**Mus musculus Tbx18, T-box transcription factor TBX18**

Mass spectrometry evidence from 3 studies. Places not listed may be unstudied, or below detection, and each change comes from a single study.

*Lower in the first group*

- 200 nM halofuginone (5 h) vs untreated, in eIF2α S/S cells, in mouse embryonic fibroblasts with wild-type eIF2α (S/S): 1.3x (n=2)

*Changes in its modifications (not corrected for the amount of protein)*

- S123 phosphorylation (Q9EPZ6): HBSS starvation (1 h) vs fed DMEM, in ULK1-re-expressing cells, in ULK1/ULK2 double knockout mouse embryonic fibroblasts: 2.1x lower (n=5)
- S127 phosphorylation (Q9EPZ6): HBSS starvation (1 h) vs fed DMEM, in ULK1-re-expressing cells, in ULK1/ULK2 double knockout mouse embryonic fibroblasts: 1.5x lower (n=5)
- S127 and/or T137 phosphorylation (Q9EPZ6): TNF vs untreated, both insulin-stimulated, in mouse 3T3-L1 adipocytes differentiated in culture: 3x higher (n=4)
- S127 and/or T137 phosphorylation (Q9EPZ6): TNF vs untreated, both unstimulated, in mouse 3T3-L1 adipocytes differentiated in culture: 3.1x higher (n=4)